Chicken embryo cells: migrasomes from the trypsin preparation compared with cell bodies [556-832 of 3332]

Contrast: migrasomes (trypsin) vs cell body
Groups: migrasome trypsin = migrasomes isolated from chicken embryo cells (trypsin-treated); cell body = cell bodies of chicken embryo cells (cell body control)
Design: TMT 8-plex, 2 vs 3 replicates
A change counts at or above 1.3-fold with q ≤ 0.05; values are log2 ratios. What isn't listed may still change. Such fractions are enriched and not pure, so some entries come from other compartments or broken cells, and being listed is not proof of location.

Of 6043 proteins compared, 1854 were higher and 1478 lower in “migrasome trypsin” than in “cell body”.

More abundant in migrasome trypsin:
P4HB (Protein disulfide-isomerase): +1.5, 2/2 agree; TSPAN18 (Tetraspanin): +1.5, 2/2 agree; UQCRC1 (Uncharacterized protein): +1.5, 2/2 agree; CREG1 (Protein CREG1): +1.5, 2/2 agree; UQCRB (Cytochrome b-c1 complex subunit 7): +1.5, 2/2 agree; SLC25A36 (Solute carrier family 25 member 36): +1.5, 2/2 agree; GXYLT2 (Uncharacterized protein): +1.5, 2/2 agree; P3H3 (Procollagen-proline 3-dioxygenase): +1.5, 2/2 agree; TMED5 (Transmembrane emp24 domain-containing protein 5): +1.5, 2/2 agree; A0A3Q2U4V7 (Carbohydrate sulfotransferase): +1.5, 2/2 agree; DAD1 (Dolichyl-diphosphooligosaccharide--protein glycosyltransferase subunit DAD1): +1.5, 2/2 agree; HS2ST1 (Heparan sulfate 2-O-sulfotransferase 1): +1.5, 2/2 agree; CNPY2 (Saposin B-type domain-containing protein): +1.5, 2/2 agree; HSPA5 (Endoplasmic reticulum chaperone BiP): +1.5, 2/2 agree; TM9SF4 (Transmembrane 9 superfamily member): +1.5, 2/2 agree; TFRC (Transferrin receptor protein 1): +1.5, 2/2 agree; SDHA (Succinate dehydrogenase [ubiquinone] flavoprotein subunit, mitochondrial): +1.5, 2/2 agree; NDUFS1 (NADH-ubiquinone oxidoreductase 75 kDa subunit, mitochondrial): +1.5, 2/2 agree; AGA (Uncharacterized protein): +1.5, 2/2 agree; RFTN1 (Raftlin): +1.5, 2/2 agree; TMTC3 (Dolichyl-phosphate-mannose--protein mannosyltransferase): +1.5, 2/2 agree; ITGAV (Integrin alpha-V): +1.5, 2/2 agree; GNB4 (WD_REPEATS_REGION domain-containing protein): +1.5, 2/2 agree; ABHD12 (Lysophosphatidylserine lipase ABHD12): +1.5, 2/2 agree; NDUFB9 (Complex I-B22): +1.5, 2/2 agree; GOLIM4 (Uncharacterized protein): +1.5, 2/2 agree; A0A3Q2UD98 (EMI domain-containing protein): +1.5, 2/2 agree; UQCRC2 (Uncharacterized protein): +1.5, 2/2 agree; STT3A (Dolichyl-diphosphooligosaccharide--protein glycotransferase): +1.5, 2/2 agree.
TMX3 (Thioredoxin domain-containing protein): +1.5, 2/2 agree; LRRC32 (Uncharacterized protein): +1.5, 2/2 agree; ZMPSTE24 (CAAX prenyl protease): +1.5, 2/2 agree; APOH (Apolipoprotein H): +1.5, 2/2 agree; A0A3Q2UHW3 (Guanine nucleotide-binding protein subunit gamma): +1.5, 2/2 agree; COX5A (Cytochrome c oxidase polypeptide Va): +1.5, 2/2 agree; MT-CYB (Cytochrome b): +1.5, 2/2 agree; LAMA4 (Uncharacterized protein): +1.5, 2/2 agree; CRELD2 (Uncharacterized protein): +1.5, 2/2 agree; NCX1 (Na(+)/Ca(2+)-exchange protein 1): +1.5, 2/2 agree; NDUFA6 (NADH dehydrogenase [ubiquinone] 1 alpha subcomplex subunit 6): +1.5, 2/2 agree; UQCRHL (Cytochrome b-c1 complex subunit 6): +1.5, 2/2 agree; UNC5C (Netrin receptor UNC5): +1.5, 2/2 agree; LAMP1 (Lysosome-associated membrane glycoprotein 1): +1.5, 2/2 agree; COQ3 (Ubiquinone biosynthesis O-methyltransferase, mitochondrial): +1.5, 2/2 agree; TPCN3 (Two pore channel 3): +1.5, 2/2 agree; PTN (Pleiotrophin): +1.5, 2/2 agree; CDH5 (Cadherin-5): +1.5, 2/2 agree; NDUFB10 (Complex I-PDSW): +1.5, 2/2 agree; HYOU1 (Hypoxia up-regulated protein 1): +1.5, 2/2 agree; MRPL2 (60S ribosomal protein L8): +1.5, 2/2 agree; SDK1 (Protein sidekick-1): +1.5, 2/2 agree; TMEM67 (Uncharacterized protein): +1.4, 2/2 agree; PLXNC1 (Sema domain-containing protein): +1.4, 2/2 agree; SEMA4G (Sema domain-containing protein): +1.4, 2/2 agree; F1P1G9 (Phosphatidylinositol-glycan biosynthesis class X protein): +1.4, 2/2 agree; ATP5PB (ATP synthase F(0) complex subunit B1, mitochondrial): +1.4, 2/2 agree; ANXA6 (Annexin): +1.4, 2/2 agree; MRPS33 (Uncharacterized protein): +1.4, 2/2 agree.
MRPS17 (Uncharacterized protein): +1.4, 2/2 agree; DHTKD1 (Transket_pyr domain-containing protein): +1.4, 2/2 agree; NAAA (Uncharacterized protein): +1.4, 2/2 agree; ITGA9 (Integrin_alpha2 domain-containing protein): +1.4, 2/2 agree; RCN1 (Uncharacterized protein): +1.4, 2/2 agree; GAS6 (Uncharacterized protein): +1.4, 2/2 agree; EHHADH (Enoyl-CoA hydratase): +1.4, 2/2 agree; PIGK (GPI-anchor transamidase): +1.4, 2/2 agree; PM20D1 (N-fatty-acyl-amino acid synthase/hydrolase PM20D1): +1.4, 2/2 agree; GNAI2 (Guanine nucleotide-binding protein G(i) subunit alpha-2): +1.4, 2/2 agree; BCHE (Carboxylic ester hydrolase): +1.4, 2/2 agree; ABCG2 (ATP-binding cassette sub-family G member 2): +1.4, 2/2 agree; ADAM12 (Uncharacterized protein): +1.4, 2/2 agree; ECE-1 (Endothelin-converting enzyme 1): +1.4, 2/2 agree; TEX264 (Uncharacterized protein): +1.4, 2/2 agree; OLFM3 (Olfactomedin-like domain-containing protein): +1.4, 2/2 agree; BFAR (Uncharacterized protein): +1.4, 2/2 agree; MRPS25 (L51_S25_CI-B8 domain-containing protein): +1.4, 2/2 agree; LMF2 (Lipase maturation factor): +1.4, 2/2 agree; MXRA8 (Matrix remodeling-associated protein 8): +1.4, 2/2 agree; RDH16 (Uncharacterized protein): +1.4, 2/2 agree; PTGS1 (Cyclooxygenase-1): +1.4, 2/2 agree; RECK (Reversion-inducing cysteine-rich protein with Kazal motifs): +1.4, 2/2 agree; LOXL3 (Lysyl oxidase homolog): +1.4, 2/2 agree; EMC7 (ER membrane protein complex subunit 7): +1.4, 2/2 agree; SDF2L1 (Uncharacterized protein): +1.4, 2/2 agree; HACD2 (Very-long-chain (3R)-3-hydroxyacyl-CoA dehydratase): +1.4, 2/2 agree; MFF (Mitochondrial fission factor): +1.4, 2/2 agree; FUCA2 (Alpha-L-fucosidase): +1.4, 2/2 agree.
GLA (Alpha-galactosidase): +1.4, 2/2 agree; EGFLAM (Uncharacterized protein): +1.4, 2/2 agree; NDUFA10 (NADH dehydrogenase [ubiquinone] 1 alpha subcomplex subunit 10, mitochondrial): +1.4, 2/2 agree; PIGS (Uncharacterized protein): +1.4, 2/2 agree; HSPE1 (10 kDa heat shock protein, mitochondrial): +1.4, 2/2 agree; PTPRS (Protein-tyrosine-phosphatase): +1.4, 2/2 agree; A0A1D5PFW6 (UPAR/Ly6 domain-containing protein): +1.4, 2/2 agree; A0A1D5PNX5 (Granulin precursor): +1.4, 2/2 agree; COX6C (COX6C domain-containing protein): +1.4, 2/2 agree; TGFBR3 (ZP domain-containing protein): +1.4, 2/2 agree; RHCE (Ammonium_transp domain-containing protein): +1.4, 2/2 agree; NNT (Proton-translocating NAD(P)(+) transhydrogenase): +1.4, 2/2 agree; WNT2B (Protein Wnt-2b): +1.4, 2/2 agree; SRPRB (Signal recognition particle receptor subunit beta): +1.4, 2/2 agree; LOC769729 (Uncharacterized protein): +1.4, 2/2 agree; CTSD (Cathepsin D): +1.4, 2/2 agree; NDUFA7 (Complex I-B14.5a): +1.4, 2/2 agree; ERP29 (Endoplasmic reticulum resident protein 29): +1.4, 2/2 agree; RPN1 (Dolichyl-diphosphooligosaccharide--protein glycosyltransferase subunit 1): +1.4, 2/2 agree; KCNJ13 (Uncharacterized protein): +1.4, 2/2 agree; TMTC2 (Dolichyl-phosphate-mannose--protein mannosyltransferase): +1.4, 2/2 agree; VPAC2 (VPAC2 receptor): +1.4, 2/2 agree; RPL18A (60S ribosomal protein L18a): +1.4, 2/2 agree; TXNDC11 (Thioredoxin domain-containing protein): +1.4, 2/2 agree; NDUFS5 (Complex I-15 kDa): +1.4, 2/2 agree; NEO1 (Uncharacterized protein): +1.4, 2/2 agree; TMEM223 (Uncharacterized protein): +1.4, 2/2 agree; P3H1 (Prolyl 3-hydroxylase 1): +1.4, 2/2 agree; MESDC2 (LDLR chaperone MESD): +1.4, 2/2 agree.
STAB1 (Uncharacterized protein): +1.4, 2/2 agree; ETFDH (Electron transfer flavoprotein-ubiquinone oxidoreductase): +1.4, 2/2 agree; KDELC1 (CAP10 domain-containing protein): +1.4, 2/2 agree; GLT8D1 (Uncharacterized protein): +1.4, 2/2 agree; RALB (Small monomeric GTPase): +1.4, 2/2 agree; TSPAN6 (Tetraspanin): +1.4, 2/2 agree; LOC107050883 (Peptidylprolyl isomerase): +1.4, 2/2 agree; GDE1 (GP-PDE domain-containing protein): +1.4, 2/2 agree; MTX2 (Uncharacterized protein): +1.4, 2/2 agree; TMEM65 (Uncharacterized protein): +1.4, 2/2 agree; NDUFS4 (NADH dehydrogenase [ubiquinone] iron-sulfur protein 4, mitochondrial): +1.4, 2/2 agree; C3H6ORF203 (C6orf203 homolog): +1.4, 2/2 agree; FBLN2 (Uncharacterized protein): +1.4, 2/2 agree; ERMP1 (Peptidase_M28 domain-containing protein): +1.4, 2/2 agree; DNAJB11 (J domain-containing protein): +1.4, 2/2 agree; HADHA (Enoyl-CoA hydratase): +1.4, 2/2 agree; MAOA (Amine oxidase): +1.4, 2/2 agree; GRAMD1C (GRAM domain containing 1C): +1.4, 2/2 agree; TMEM70 (Transmembrane protein 70, mitochondrial): +1.4, 2/2 agree; CD40 (B-cell surface antigen CD40): +1.4, 2/2 agree; FOLH1 (Uncharacterized protein): +1.4, 2/2 agree; ATP6V0A2 (V-type proton ATPase subunit a): +1.4, 2/2 agree.

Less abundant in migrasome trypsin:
CTBPL (Uncharacterized protein): -1.3, 2/2 agree; KHSRP (Far upstream element-binding protein 2): -1.3, 2/2 agree; HDGF (PWWP domain-containing protein): -1.3, 2/2 agree; SMARCC2 (Uncharacterized protein): -1.3, 2/2 agree; SFPQ (Uncharacterized protein): -1.3, 2/2 agree; FAM207A (Uncharacterized protein): -1.3, 2/2 agree; FAM192A (FAM192A_Fyv6_N domain-containing protein): -1.3, 2/2 agree; BSDC1 (BSD domain-containing protein 1): -1.3, 2/2 agree; DEK (SAP domain-containing protein): -1.3, 2/2 agree; SUMO1 (Small ubiquitin-related modifier 1): -1.3, 2/2 agree; A0A3Q2U989 (Uncharacterized protein): -1.3, 2/2 agree; ABRACL (Costars domain-containing protein): -1.3, 2/2 agree; LENG8 (PCI domain-containing protein): -1.3, 2/2 agree.
cldn3 (Claudin): -1.3, 2/2 agree; NCBP3 (Nuclear cap-binding protein subunit 3): -1.3, 2/2 agree; SNRPB (Small nuclear ribonucleoprotein-associated protein B'): -1.3, 2/2 agree; SIKE1 (Uncharacterized protein): -1.3, 2/2 agree; ADSS2 (Adenylosuccinate synthetase isozyme 2): -1.3, 2/2 agree; FAM120B (XPG_I_2 domain-containing protein): -1.3, 2/2 agree; PPP1R2 (Uncharacterized protein): -1.3, 2/2 agree; RRS1 (Ribosome biogenesis regulatory protein): -1.3, 2/2 agree; KRT80 (IF rod domain-containing protein): -1.2, 2/2 agree; CBX5 (Uncharacterized protein): -1.2, 2/2 agree; ASTL (Astacin-like metalloendopeptidase): -1.2, 2/2 agree; CSTF2 (RRM domain-containing protein): -1.2, 2/2 agree; PKP1 (Uncharacterized protein): -1.2, 2/2 agree.
RPS27A (Ubiquitin-ribosomal protein eS31 fusion protein): -1.2, 2/2 agree; PBRM1 (Protein polybromo-1): -1.2, 2/2 agree; E1BSR5 (PWI domain-containing protein): -1.2, 2/2 agree; HOOK1 (Protein Hook homolog 1): -1.2, 2/2 agree; UBE2R2 (UBC core domain-containing protein): -1.2, 2/2 agree; ALYREF (RRM domain-containing protein): -1.2, 2/2 agree; GABARAPL1 (Uncharacterized protein): -1.2, 2/2 agree; TDG (UDG domain-containing protein): -1.2, 2/2 agree; ZC3H11B (Uncharacterized protein): -1.2, 2/2 agree; CHERP (Uncharacterized protein): -1.2, 2/2 agree; UCK2 (Uridine-cytidine kinase): -1.2, 2/2 agree; CTSV (Uncharacterized protein): -1.2, 2/2 agree; HNRNPH3 (Uncharacterized protein): -1.2, 2/2 agree.
RBMXL3 (Uncharacterized protein): -1.2, 2/2 agree; NUDT21 (Nudix hydrolase domain-containing protein): -1.2, 2/2 agree; NPLOC4 (Uncharacterized protein): -1.2, 2/2 agree; FABP4 (Adipocyte-type fatty acid-binding protein): -1.2, 2/2 agree; SRSF1 (Serine/arginine-rich splicing factor 1): -1.2, 2/2 agree; SYF2 (Uncharacterized protein): -1.2, 2/2 agree; BCL10 (CARD domain-containing protein): -1.2, 2/2 agree; SH3BGRL3 (SH3 domain-binding glutamic acid-rich-like protein): -1.2, 2/2 agree; BUD13 (BUD13 homolog): -1.2, 2/2 agree; DDX46 (RNA helicase): -1.2, 2/2 agree; RCC1 (Uncharacterized protein): -1.2, 2/2 agree; CBLL1 (RING-type E3 ubiquitin transferase): -1.2, 2/2 agree; ALDOC (Fructose-bisphosphate aldolase): -1.2, 2/2 agree.
SNRPD3 (Small nuclear ribonucleoprotein Sm D3): -1.2, 2/2 agree; SIN3A (HDAC_interact domain-containing protein): -1.2, 2/2 agree; GORASP1 (Uncharacterized protein): -1.2, 2/2 agree; RSRC2 (SMAP domain-containing protein): -1.2, 2/2 agree; TOMM34 (Uncharacterized protein): -1.2, 2/2 agree; PTK2B (Non-specific protein-tyrosine kinase): -1.2, 2/2 agree; FUBP3 (Uncharacterized protein): -1.2, 2/2 agree; ARFGAP1 (Arf-GAP domain-containing protein): -1.2, 2/2 agree; RIOK3 (Serine/threonine-protein kinase RIO3): -1.2, 2/2 agree; CTBP1 (Uncharacterized protein): -1.2, 2/2 agree; TARDBP (TAR DNA-binding protein 43): -1.2, 2/2 agree; ZNF326 (DBIRD complex subunit ZNF326): -1.2, 2/2 agree; RBM7 (RRM domain-containing protein): -1.2, 2/2 agree.
BNIP1 (Uncharacterized protein): -1.2, 2/2 agree; LOC112530285 (SAP domain-containing protein): -1.2, 2/2 agree; FAM103A1 (Family with sequence similarity 103 member A1): -1.2, 2/2 agree; TCEB3 (Elongin-A): -1.2, 2/2 agree; CEP170B (CEP170_C domain-containing protein): -1.2, 2/2 agree; SPEN (Uncharacterized protein): -1.2, 2/2 agree; SSFA2 (KRAP_IP3R_bind domain-containing protein): -1.2, 2/2 agree; LGALS3 (Galectin): -1.2, 2/2 agree; TRA2A (RRM domain-containing protein): -1.2, 2/2 agree; THBS1 (Uncharacterized protein): -1.2, 2/2 agree; IFRD1 (Uncharacterized protein): -1.2, 2/2 agree; ITIH3 (Uncharacterized protein): -1.2, 2/2 agree; ESRP2 (Epithelial splicing regulatory protein 2): -1.2, 2/2 agree.
LOC107050955 (SH3 domain-containing protein): -1.2, 2/2 agree; PSIP1 (Lens epithelium-derived growth factor): -1.2, 2/2 agree; NWD1 (WD_REPEATS_REGION domain-containing protein): -1.2, 2/2 agree; SPG20 (MIT domain-containing protein): -1.2, 2/2 agree; ADSSL1 (Adenylosuccinate synthetase isozyme 1): -1.2, 2/2 agree; BCAT1 (Branched-chain-amino-acid aminotransferase): -1.2, 2/2 agree; PDLIM5 (Uncharacterized protein): -1.2, 2/2 agree; UBE2G2 (UBC core domain-containing protein): -1.2, 2/2 agree; C3H8ORF80 (Uncharacterized protein): -1.2, 2/2 agree; LOC776067 (Uncharacterized protein): -1.2, 2/2 agree; EIF4E (Uncharacterized protein): -1.2, 2/2 agree; CWF19L2 (Uncharacterized protein): -1.2, 2/2 agree; BAIAP2L1 (Uncharacterized protein): -1.2, 2/2 agree.
TRRAP (Uncharacterized protein): -1.2, 2/2 agree; THOC7 (THO complex subunit 7 homolog): -1.2, 2/2 agree; MAVS (CARD_2 domain-containing protein): -1.2, 2/2 agree; ARHGAP12 (Uncharacterized protein): -1.2, 2/2 agree; SRRM1 (Serine/arginine repetitive matrix protein 1): -1.2, 2/2 agree; DPY30 (Uncharacterized protein): -1.2, 2/2 agree; FUS (RRM domain-containing protein): -1.2, 2/2 agree; GLTSCR2 (Ribosome biogenesis protein NOP53): -1.2, 2/2 agree; ANTXRL (VWFA domain-containing protein): -1.2, 2/2 agree; H2AFX (Histone H2A): -1.2, 2/2 agree; R4GLF5 (SAP30 like): -1.2, 2/2 agree; EIF4H (Eukaryotic translation initiation factor 4H): -1.2, 2/2 agree; ZNF644 (Zinc finger protein 644): -1.2, 2/2 agree.
FAH (Fumarylacetoacetase): -1.2, 2/2 agree; CCNT1 (Cyclin-T1): -1.2, 2/2 agree; ILF3 (Uncharacterized protein): -1.2, 2/2 agree; LAMB3 (Uncharacterized protein): -1.2, 2/2 agree; PPIL4 (Peptidyl-prolyl cis-trans isomerase): -1.1, 2/2 agree; A0A3Q3A8Z6 (Uncharacterized protein): -1.1, 2/2 agree; METTL18 (Uncharacterized protein): -1.1, 2/2 agree; REQ (Zinc finger protein ubi-d4): -1.1, 2/2 agree; PPP1R8 (FHA domain-containing protein): -1.1, 2/2 agree; RAB11FIP1 (Uncharacterized protein): -1.1, 2/2 agree; A0A1D5PKN5 (Pleckstrin homology like domain family A member 1): -1.1, 2/2 agree; LRRC59 (Leucine-rich repeat-containing protein 59): -1.1, 2/2 agree; AATF (Protein AATF): -1.1, 2/2 agree.
FLNB (Uncharacterized protein): -1.1, 2/2 agree; LAMA3 (Uncharacterized protein): -1.1, 2/2 agree; UBL5 (Ubiquitin-like protein 5): -1.1, 2/2 agree; PGK2 (Phosphoglycerate kinase): -1.1, 2/2 agree; AKAP1 (Tudor domain-containing protein): -1.1, 2/2 agree; SNX12 (PX domain-containing protein): -1.1, 2/2 agree; RBBP4 (Histone-binding protein RBBP4): -1.1, 2/2 agree; P08106 (Heat shock 70 kDa protein): -1.1, 2/2 agree; ASNS (Asparagine synthetase [glutamine-hydrolyzing]): -1.1, 2/2 agree; MPHOSPH6 (Uncharacterized protein): -1.1, 2/2 agree; CDV3 (Protein CDV3 homolog): -1.1, 2/2 agree; GATAD2B (GATA-type domain-containing protein): -1.1, 2/2 agree; SYAP1 (BSD domain-containing protein): -1.1, 2/2 agree.
ADA (Adenosine aminohydrolase): -1.1, 2/2 agree; IMPA2 (Inositol-1-monophosphatase): -1.1, 2/2 agree; TJP3 (Uncharacterized protein): -1.1, 2/2 agree; CETN3 (Uncharacterized protein): -1.1, 2/2 agree; MSI1 (Uncharacterized protein): -1.1, 2/2 agree; POLR2D (RPOL4c domain-containing protein): -1.1, 2/2 agree; LOC107049075 (J domain-containing protein): -1.1, 2/2 agree; RAB3IP (Sec2p domain-containing protein): -1.1, 2/2 agree; MPHOSPH10 (U3 small nucleolar ribonucleoprotein protein MPP10): -1.1, 2/2 agree.